**Resolvin E1**

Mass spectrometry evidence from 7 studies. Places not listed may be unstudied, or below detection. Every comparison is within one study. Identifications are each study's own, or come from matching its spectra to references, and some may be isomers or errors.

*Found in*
* blood plasma (Homo sapiens) [2 studies]
* feces (Homo sapiens) [1 study]
* blood (Homo sapiens) [1 study]
* feces (Mus musculus) [1 study]
* blood plasma (Mus musculus) [1 study]
* urine (Rattus norvegicus) [1 study]

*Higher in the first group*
* Altered Schaedler Flora colonization vs germ-free — feces of adult C57BL/6 mice — 7.6-fold (n=7)
* specific-pathogen-free microbiota vs germ-free — feces of adult C57BL/6 mice — 11-fold (n=6)

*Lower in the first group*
* colorectal adenoma vs healthy controls — human feces — 2.2-fold (n=30)
* colorectal cancer vs healthy controls — human feces — 1.7-fold (n=30)